# Neurospora crassa NCU03880, choline-phosphate cytidylyltransferase

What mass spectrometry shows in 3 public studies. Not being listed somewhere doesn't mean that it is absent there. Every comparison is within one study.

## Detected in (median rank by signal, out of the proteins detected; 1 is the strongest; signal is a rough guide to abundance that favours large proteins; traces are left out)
* cultured cells	no. 1500 of 3200 (2 studies, 1000 to 2000)
* mycelium	no. 1900 of 3600 (1 study)
* conidia	no. 2200 of 3600 (1 study)